**GPX7 (Putative glutathione peroxidase 7, chloroplastic), Arabidopsis thaliana**

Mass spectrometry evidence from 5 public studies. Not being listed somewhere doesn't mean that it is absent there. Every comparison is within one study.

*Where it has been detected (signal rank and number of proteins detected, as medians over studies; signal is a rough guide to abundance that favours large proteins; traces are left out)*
• seedling (Arabidopsis thaliana with Actinacidiphila bryophytorum): #800 of 2400 (1 study)
• seedling (Arabidopsis thaliana with Actinacidiphila cocklensis): #890 of 2400 (1 study)
• leaf: #1800 of 3700 (1 study)
• whole plant: #3500 of 10000 (1 study)
• seed: #4500 of 7800 (1 study)

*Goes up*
• leaves of mature rosette of Arabidopsis thaliana; ciaf1-1 mutant vs wild type Col-0: 1.5× (n=2)